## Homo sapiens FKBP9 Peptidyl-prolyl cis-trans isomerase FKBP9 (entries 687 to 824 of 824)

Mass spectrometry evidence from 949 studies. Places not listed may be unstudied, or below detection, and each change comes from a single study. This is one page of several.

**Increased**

- day 60 vs day 5 of maturation, cTnC D65A mutant, in human iPSC-derived cardiomyocytes: 3.8× (n=3)
- iPSC-derived endothelial cells (day 21) vs undifferentiated iPSCs, in human iPSC-derived endothelial cells vs human induced pluripotent stem cells: 19× (n=3)
- day 17 of differentiation vs day 0, in human induced pluripotent stem cells differentiated into keratinocytes in culture: 7.1× (n=5)
- day 3 of neuronal differentiation vs undifferentiated iPSCs, in human KOLF2.1J iPSCs differentiated into neurons in culture: 3.9× (n=5)
- day 21 of neuronal differentiation vs undifferentiated iPSCs, in human KOLF2.1J iPSCs differentiated into neurons in culture: 2.8× (n=5)
- day 3 vs day 0 of doxycycline-induced NGN3 differentiation, in human NGN3-inducible iPSC-derived neurons (NGN3m line) differentiated in culture: quantified only in Day 3 (n=3)
- day 5 vs day 0 of doxycycline-induced NGN3 differentiation, in human NGN3-inducible iPSC-derived neurons (NGN3m line) differentiated in culture: quantified only in Day 5 (n=3)
- day 5 vs day 3 of doxycycline-induced NGN3 differentiation, in human NGN3-inducible iPSC-derived neurons (NGN3m line) differentiated in culture: 1.8× (n=3)
- day 4 of differentiation vs day 0 iPSCs, in human Ff-I01 iPSCs differentiated into hepatocyte-like cells in 2D culture: 2.8× (n=2)
- day 7 of differentiation vs day 0 iPSCs, in human Ff-I01 iPSCs differentiated into hepatocyte-like cells in 2D culture: 4.4× (n=3)
- day 9 of differentiation vs day 0 iPSCs, in human Ff-I01 iPSCs differentiated into hepatocyte-like cells in 2D culture: 5× (n=3)
- day 11 of differentiation vs day 0 iPSCs, in human Ff-I01 iPSCs differentiated into hepatocyte-like cells in 2D culture: 6.7× (n=3); this study has 3 more such comparisons
- pitavastatin (24 h) vs DMSO, in BRAF-inhibitor resistant cells, in human K029A melanoma cells: 1.4× (n=3)
- hepatocellular carcinoma tumor vs adjacent non-tumor tissue, in liver tissue from patients with hepatocellular carcinoma: 3× (n=124)
- hepatocellular carcinoma tumor vs matched adjacent non-tumor tissue, in liver tissue of hepatocellular carcinoma patients: 1.9× (n=8)
- lymphocyte-rich hepatocellular carcinoma vs adjacent normal tissue, in formalin-fixed paraffin-embedded liver tissue from patients with hepatocellular carcinoma: 2.4× (n=13)
- hepatocellular carcinoma tumor vs adjacent non-tumorous liver, in immune cell-depleted cell pellets (tumor, hepatocyte and stromal cells) from liver tissue of patients with hepatocellular carcinoma: 1.6× (n=29)
- day 15 of differentiation vs day 0, wild type, in human LUHMES cells differentiated towards neurons in culture: 2.1× (n=3)
- TGF-β1 (10 days) vs untreated, in human MCF10A cells: 2.2× (n=2)
- palbociclib (7 days) vs DMSO, in serum-containing medium, in human MDA-MB-231 breast cancer cells: 2.2× (n=2)
- palbociclib (7 days) vs DMSO, serum-free medium for the last 24 h, in human MDA-MB-231 breast cancer cells: 2× (n=3)
- palbociclib (7 days) vs DMSO, in serum-free culture medium of human MDA-MB-231 breast cancer cells: 1.4× (n=3)
- doxycycline-induced EWSR1-FLI1 knockdown vs untreated, in human MHH-ES-1 Ewing sarcoma cells with doxycycline-inducible EWSR1-FLI1 shRNA: 1.6× (n=3)
- neural progenitor cells vs pluripotent stem cells, in neural progenitor cells differentiated from human induced pluripotent stem cells vs human induced pluripotent stem cells: 2.7× (n=6)
- RMC-7977 (168 h) vs DMSO, in human PANC-1 pancreatic cancer cells: 1.8× (n=3)
- pancreatoblastoma vs normal, in formalin-fixed paraffin-embedded pancreas tissue from people: 2.6× (n=9)
- pancreatic ductal adenocarcinoma vs normal, in formalin-fixed paraffin-embedded pancreas tissue from people: 1.9× (n=9)
- PC3 prostate cancer cells vs benign RWPE-1 cells, both in MEM, in human PC3 prostate cancer cells vs human RWPE-1 benign prostate epithelial cells: 3.9× (n=3)
- doxycycline-induced EWSR1-FLI1 knockdown vs untreated, in human POE Ewing sarcoma cells with doxycycline-inducible EWSR1-FLI1 shRNA: 1.9× (n=3)
- STAU1 knockdown vs control, in human RD embryonal rhabdomyosarcoma cells: 1.7× (n=3)
- day 3 vs day 0 of neuronal induction, 2D culture, in human ReNcell neural stem cells differentiated into neurons: 1.4× (n=2)
- day 8 vs day 0 of neuronal induction, 2D culture, in human ReNcell neural stem cells differentiated into neurons: 1.4× (n=2)
- doxycycline-induced EWSR1-FLI1 knockdown vs untreated, in human RH-1 Ewing sarcoma cells with doxycycline-inducible EWSR1-FLI1 shRNA: 1.6× (n=3)
- palbociclib 6 days vs 2 days, in human RPE1 cells arrested in G1 with palbociclib: 1.5× (n=3)
- FLCN knockout vs FLCN wild-type, in human RPTEC/TERT1 renal proximal tubular epithelial cells: quantified only in FLCN knockout (n=3)
- differentiated vs undifferentiated, wild type, in human SH-SY5Y neuroblastoma cells: 1.6× (n=3)
- FT671 vs DMSO, undifferentiated, in human SH-SY5Y neuroblastoma cells: 1.8× (n=3)
- retinoic acid in 10% FBS for 6 days vs undifferentiated, in human SH-SY5Y neuroblastoma cells: 1.7× (n=3)
- doxycycline-induced EWSR1-FLI1 knockdown vs untreated, in human SK-ES-1 Ewing sarcoma cells with doxycycline-inducible EWSR1-FLI1 shRNA: 1.7× (n=3)
- FB23-2 (8 µM, 24 h) vs DMSO, in patient-derived SU-DIPGXIII diffuse midline glioma cells: 3.1× (n=3)
- oxaliplatin vs untreated, both with OGT knockdown, in human SW620 colorectal cancer cells: 2.3× (n=3)
- doxycycline-induced EWSR1-FLI1 knockdown vs untreated, in human TC-32 Ewing sarcoma cells with doxycycline-inducible EWSR1-FLI1 shRNA: 1.6× (n=3)
- MVA infection (12 h) vs mock-infected (12 h), in PMA-differentiated human THP-1 macrophages: 1.4× (n=2)
- MVA infection with cytosine arabinoside (12 h) vs mock-infected (12 h), in PMA-differentiated human THP-1 macrophages: 1.4× (n=2)
- 2% DMSO vs N2B27 medium without DMSO, in human naive pluripotent stem cells differentiated in 2D culture toward trophectoderm: 2.7×

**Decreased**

- PeS-9 (4 µM, 48 h) vs DMSO vehicle, in human 22Rv1 prostate cancer cells: 1.5× (n=3)
- dBET6-resistant vs parental, in human A1847 ovarian cancer cells: quantified only in parental (n=4)
- thalidomide-degrader-resistant vs parental, in human A1847 ovarian cancer cells: quantified only in parental (n=4)
- NS1 G184R vs NS1 G184 virus (F103/M106 background), in human A549 cells: 1.6× (n=6)
- PRDX6 knockdown vs control siRNA, in human A549 lung carcinoma cells: 2.1× (n=3)
- PRDX6 knockdown vs control siRNA, both with 4 Gy ionizing radiation, in human A549 lung carcinoma cells: 2.1× (n=3)
- TNT10 nanotube surface vs untreated titanium scaffold, in human bone marrow mesenchymal stem cells (hBMSCs) cultured on porous Ti-6Al-4V scaffolds for 24 h: 1.8× (n=3)
- SARS-CoV-2 infection (24 h) vs mock, in human Calu-3 cells: 1.3× (n=3)
- interferon gamma (600 ng/ml, 48 h) vs DMSO vehicle control, in colorectal cancer patient-derived organoid cells expanded in culture: 1.6× (n=3)
- neurons vs neural progenitor cells, in cortical neurons differentiated from human induced pluripotent stem cells vs neural progenitor cells differentiated from human induced pluripotent stem cells: 2.3× (n=6)
- FBL knockdown vs scrambled control, 48 h, in cultured human cells: 1.3× (n=3)
- FBL knockdown vs scrambled control, 96 h, in cultured human cells: 1.3× (n=3)
- 14 days of differentiation (PBS) vs undifferentiated, in human neural stem cells differentiated in culture for 14 days vs human neural stem cells in culture: 1.7× (n=3)
- 30 days of differentiation vs undifferentiated stem cells, in human neocortex-derived neuroepithelial stem cell cultures: 1.5× (n=3)
- 90 days of differentiation vs undifferentiated stem cells, in human neocortex-derived neuroepithelial stem cell cultures: 2.1× (n=3)
- rosiglitazone vs solvent control, in adipocytes differentiated in culture from stromal vascular fraction cells of human subcutaneous adipose tissue: 1.6× (n=7)
- BRG1 knockout after 8 months vs early time point, in human HCT116 colorectal cancer cells: 1.4× (n=2)
- hypoxia (1% O2, 1 week) vs normoxia (21% O2), in human HEK293 wild-type cells: 1.7× (n=3)
- chronic heat stress 39 °C for 1 day vs 37 °C, wild type, in human HEK293T cells: 1.6× (n=3)
- NDUFS2 knockout vs wild type, in human HEK293T cells: 1.6× (n=3)
- HCMV infection (72 h) vs mock, in wild-type cells, in human HFF-1 foreskin fibroblasts: 1.5× (n=4)
- Zika virus infection vs mock, in empty-vector control cells, in human Huh7.5 hepatoma cells transduced with lentivirus: 2.2× (n=4)
- dengue virus 2 infection vs mock, in empty-vector control cells, in human Huh7.5 hepatoma cells transduced with lentivirus: 1.8× (n=5)
- iPSC 201B7 vs parental dermal fibroblasts, in human induced pluripotent stem cells 201B7 vs human dermal fibroblasts HDF1388 in culture: 62× (n=3)
- basal-out suspension culture vs Matrigel culture, both in differentiation medium for 6 days, in human jejunal enteroids derived from adult stem cells: 3.5× (n=4)
- apical-out suspension culture vs Matrigel culture, both in differentiation medium for 6 days, in human jejunal enteroids derived from adult stem cells: 2.1× (n=4)
- chronic BRAF-inhibitor resistant vs parental, both DMSO-treated, in human K029A melanoma cells: 1.8× (n=3)
- imatinib-resistant ImR vs parental K562, both drug-free, in human K562 chronic myeloid leukemia cells and their imatinib-resistant derivative ImR: 1.8× (n=4)
- MDA-MB-231 triple-negative breast cancer cells vs non-tumorigenic MCF-10A cells, in human MDA-MB-231 breast cancer cells vs human MCF-10A breast epithelial cells: 1.9× (n=9)
- Plasmax vs DMEM culture medium, in human MDA-MB-231BR breast cancer cells: quantified only in DMEM (n=3)
- CPYPP (10 µM, 24 h) vs untreated, in human MDA-MB-435 cells: quantified only in control (n=2)
- enlarged cells vs contact-inhibited cells, both in palbociclib for 6 days, in human RPE1 cells arrested in G1 with palbociclib: 1.9× (n=3)
- rosiglitazone vs DMSO (8 days), in in vitro differentiated human SGBS adipocytes: 1.8× (n=3)
- 10-fold excess cysteine vs complete medium (24 h), in human SKBR3 cells: 1.6× (n=3)
- 2 days after wounding vs 1 day after wounding, in full-thickness skin biopsies from leg wounds of healthy older adults: 1.3× (n=14)
- 7 days after wounding vs 1 day after wounding, in full-thickness skin biopsies from leg wounds of healthy older adults: 1.5× (n=14)
- leiomyosarcoma vs undifferentiated pleomorphic sarcoma, in formalin-fixed paraffin-embedded soft tissue sarcoma tumours from patients: 2.1× (n=10)
- acidic pH 6.4 vs pH 7.4, both in hypoxia, in human SW1222 colorectal cancer cells: 1.5× (n=3)
- type B3 thymoma vs type A thymoma, in human thymus tissue: 3× (n=5)
- CPSF6 knockdown vs non-silencing control, both at 37 °C, in human U-2 OS osteosarcoma cells: 1.9× (n=4)
- CPSF6 knockdown vs non-silencing control, both at 32 °C, in human U-2 OS osteosarcoma cells: 2× (n=4)
- CPSF6 knockdown vs non-silencing control, both at 39 °C, in human U-2 OS osteosarcoma cells: 2.1× (n=4)
- 100 mM ethanol for 48 h vs untreated, in human VL-17A cells (HepG2 derivative overexpressing alcohol dehydrogenase and CYP2E1): 1.7× (n=5)

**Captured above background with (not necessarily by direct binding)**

- HA-SARS-CoV ORF8 pull-down vs control pull-down, in anti-HA pull-downs from human A549 cells expressing HA-tagged viral proteins: quantified only in SARS ORF8 (n=4)
- calnexin-HA pull-down vs untagged-cell pull-down, mock-infected, in anti-HA pull-downs of ER-enriched post-mitochondrial fractions from human A549 cells: 3.6× (n=6)
- RHBDL4 Dap trap vs catalytically dead Ala RHBDL4, in RHBDL4 substrate-trap pull-downs from human cells: quantified only in Dap trap (n=3)
- anti-TOMM20 antibody vs control IgG, in antibody-guided proximity-labeling pull-downs from human HEK293T cells: 12× (n=3)
- GPER1-APEX2 proximity labelling vs APEX2-NES control, in streptavidin pull-downs of biotinylated proteins from human HEK293T cells transiently expressing APEX2 fusion proteins: quantified only in GPER1-APEX2 (n=3)
- GPER1-APEX2 with estradiol vs APEX2-NES control, in streptavidin pull-downs of biotinylated proteins from human HEK293T cells transiently expressing APEX2 fusion proteins: quantified only in GPER1-APEX2 + E2 (n=3)
- ER-tag anti-HA IP vs control-tag IP, in human HEK293T cells expressing EMC3-mScarlet epitope-tag constructs: quantified only in ER IP (n=3)
- TLR7 probe vs IgG control, in streptavidin pull-downs of cell-surface proximity-labelled human MEL562 melanoma cells: 8× (n=3)

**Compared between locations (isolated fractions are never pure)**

- embryonal carcinoma cells vs foreskin fibroblasts, in Homo sapiens: 41× lower (n=3)
- anion exchange early peak vs protein extract, in guanidine-HCl extracts of thoracic aortic aneurysm tissue from patients: 16× higher (n=3)
- anion exchange late peak vs early peak, in guanidine-HCl extracts of thoracic aortic aneurysm tissue from patients: 8.2× lower (n=3)
- blood outgrowth endothelial cells vs umbilical vein endothelial cells, both untreated, in Homo sapiens: 1.9× higher (n=3)
- immune-enriched vs tumor-enriched cellular neighborhood, in archival FFPE triple-negative breast cancer tissue, laser-microdissected cellular neighborhoods: 2× lower (n=4)
- CAF secretome vs colorectal cancer cell secretome, in Homo sapiens culture medium: 2.2× higher (n=9)
- cancer-associated fibroblasts vs cancer cell lines, in Homo sapiens: 3.8× higher (n=3)
- isolated cerebral vessels vs bulk cortical tissue, in cortical brain tissue of healthy adult humans: 9.1× higher (n=4)
- cultured fibroblasts vs cultured keratinocytes, in Homo sapiens: 3.8× higher (n=5)
- supermeres vs extracellular vesicle pellet, 3D culture, in conditioned medium of human DiFi colorectal cancer cells: 12× higher (n=3)
- embryonic stem cells vs foreskin fibroblasts, in Homo sapiens: quantified only in Fibroblasts (n=3)
- fibroblasts vs embryonic stem cells, in Homo sapiens: 9.1× higher (n=3)
- fibroblastic foci vs IPF alveoli, in laser-capture microdissected formalin-fixed lung tissue from humans: 6.8× higher (n=12)
- fibroblasts vs iPSCs, in Homo sapiens: 15× higher (n=3)
- foreskin fibroblasts vs H9 embryonic stem cells, in Homo sapiens: 6.9× higher (n=3)
- foreskin fibroblasts vs HS980 embryonic stem cells, in Homo sapiens: 7.4× higher (n=3)
- nuclear vs cytoplasmic fraction, mock-infected, in Homo sapiens foreskin fibroblasts: 7.6× lower (n=3)
- plasma membrane vs crude membrane in HBMEC/ciB cells, in Homo sapiens HBMEC/ciB cells: 1.7× lower (n=3)
- plasma membrane vs crude membrane in hCMEC/D3 cells, in Homo sapiens hCMEC/D3 cells: 1.6× lower (n=3)
- immortalized HCMEC/D3 cells vs primary HBMVEC, in Homo sapiens: 1.9× lower (n=3)
- microsomes vs cell lysate, in human HEK293T cells expressing cleavable epitope-tagged REEP5: 2× higher (n=3)
- microsomes vs cell lysate, in human HEK293T cells expressing cleavable epitope-tagged SEC61b: 2.1× higher (n=3)
- hepatic stellate cells vs hepatocytes, in Homo sapiens: 84× higher (n=3)
- HepG2 cells vs PH5CH hepatocytes, in Homo sapiens: 1.8× lower (n=3)
- HT-29 cells vs iPSCs, in Homo sapiens: 6× higher (n=3)
- Huh-7 Lunet hepatoma cells vs HEK293 cells, in Homo sapiens: quantified only in Huh-7 Lunet (n=4)
- HUVECs vs iPSCs, in Homo sapiens: 11× higher (n=3)
- hiPS cells vs HEK293 cells, both carrying inducible KRAB-dCas9, in Homo sapiens: 15× lower (n=3)
- KURAMOCHI vs OVSAHO cells, in Homo sapiens: 2.5× higher (n=6)
- KURAMOCHI vs NIHOVCAR3 cells, in Homo sapiens: 2.3× higher (n=6)
- KURAMOCHI vs CAOV3 cells, in Homo sapiens: 1.5× lower (n=6)
- liver sinusoidal endothelial cells vs hepatocytes, in Homo sapiens: 12× higher (n=3)
- MoVes vs small EVs, in extracellular vesicles from human MDA-MB-231 breast cancer cells: 61× higher (n=3)
- nucleus vs whole cell input, in human neural stem cells: 2.6× lower (n=4)
- nucleus vs cytosol, in human neural stem cells: 3× lower (n=4)
- hSYN1::dTomato+ neurons vs SOX2::EGFP+ progenitors at day 60, in Homo sapiens: 2× lower (n=3)
- hSYN1::dTomato+ neurons vs SOX2::EGFP+ progenitors at day 90, in Homo sapiens: 1.6× lower (n=3)
- RKO cells vs iPSCs, in Homo sapiens: 1.8× higher (n=3)
- SCC-25 cells vs HSC-6 cells, in Homo sapiens: 8.1× higher (n=3)
- fibroblast-like synoviocytes vs mesenchymal stromal cells, in Homo sapiens: 1.5× lower (n=5)
- whole adipose tissue vs stromal vascular fraction, in Homo sapiens: 1.6× lower (n=7)

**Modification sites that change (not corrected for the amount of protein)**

- K441 acetylation (O95302): HDAC3 knockout with catalytically inactive HDAC3 vs wild type, in human HAP1 cells: 1.4× lower (n=3)